== Macaca mulatta Exopolyphosphatase PRUNE1 (PRUNE1) ==

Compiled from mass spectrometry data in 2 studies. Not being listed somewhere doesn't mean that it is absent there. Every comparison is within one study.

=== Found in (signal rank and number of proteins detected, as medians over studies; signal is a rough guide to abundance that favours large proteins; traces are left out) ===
seminal plasma: rank 880 of 1600 (1 study)
femoral vein: rank 2100 of 3300 (1 study)
carotid artery: rank 2800 of 4500 (1 study)
skin of back: rank 3100 of 5300 (1 study)
aortic arch: rank 2900 of 4800 (1 study)
ovary: rank 2800 of 4400 (1 study)
kidney: rank 3600 of 5900 (1 study)